**Pseudomonas aeruginosa PA14_01550 – Putative lipoprotein [A0A0H2ZK60]**

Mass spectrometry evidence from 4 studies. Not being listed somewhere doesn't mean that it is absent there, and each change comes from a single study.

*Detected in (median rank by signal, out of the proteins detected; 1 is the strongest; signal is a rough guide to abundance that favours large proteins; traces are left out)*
• cultured cells [rank 1400 of 2700 (3 studies, 1300 to 1800)]

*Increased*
• Pseudomonas aeruginosa UCBPP-PA14 cells in MOPS minimal medium | nutrient-replete growth vs 48 h nitrogen starvation | 1.6x (n=4)
• Pseudomonas aeruginosa PA14 liquid cultures | 10 h vs 1 h of growth | 1.5x (n=4)